Title: C3G – Guanine nucleotide-releasing factor 2, Drosophila melanogaster

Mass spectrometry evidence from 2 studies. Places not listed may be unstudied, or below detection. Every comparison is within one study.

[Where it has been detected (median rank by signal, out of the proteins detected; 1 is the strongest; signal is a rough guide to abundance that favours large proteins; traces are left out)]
* S2R+ cells [no. 1800 of 4200 (1 study)]

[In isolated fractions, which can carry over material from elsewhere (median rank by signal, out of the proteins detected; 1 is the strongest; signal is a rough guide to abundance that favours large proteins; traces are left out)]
* S2 cells, lipid droplets [no. 690 of 4100 (1 study)]

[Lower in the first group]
* Drosophila S2R+ cells | Fl(2)d knockdown vs lacZ control knockdown | 1.6-fold (n=4)